TAP42, Type 2A phosphatase-associated protein 42 in Saccharomyces cerevisiae

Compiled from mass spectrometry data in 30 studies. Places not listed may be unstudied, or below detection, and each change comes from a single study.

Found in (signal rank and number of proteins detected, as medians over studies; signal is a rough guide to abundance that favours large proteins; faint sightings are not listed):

- cultured cells — rank 2000 of 3800 (26 studies, middle half 1500 to 2200)

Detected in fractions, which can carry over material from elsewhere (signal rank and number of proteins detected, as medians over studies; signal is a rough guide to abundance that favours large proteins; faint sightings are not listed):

- cultured cells, chromatin — rank 970 of 4600 (1 study)

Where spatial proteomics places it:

- cytosol — yeast cells

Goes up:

- tunicamycin (4 h) vs untreated [wild-type Saccharomyces cerevisiae cells grown in SCD medium]: 2-fold (n=4)
- tunicamycin (4 h) vs untreated, in rpn4 deletion cells [wild-type Saccharomyces cerevisiae cells grown in SCD medium]: 2.2-fold (n=4)

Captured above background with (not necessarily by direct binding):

- Phb2-FLAG pull-down vs untagged wild-type control, LDS elution [anti-FLAG pull-downs from lysed mitochondria of Saccharomyces cerevisiae]: 3.1-fold (n=3)

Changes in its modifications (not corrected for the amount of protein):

- S251 phosphorylation (Q04372): rapamycin for 1 h vs untreated, in npr1 deletion cells [Saccharomyces cerevisiae cells grown in synthetic dextrose complete medium]: 1.8-fold lower (n=3)
- T282 phosphorylation (Q04372): rapamycin for 1 h vs untreated, in npr1 deletion cells [Saccharomyces cerevisiae cells grown in synthetic dextrose complete medium]: 1.8-fold higher (n=3)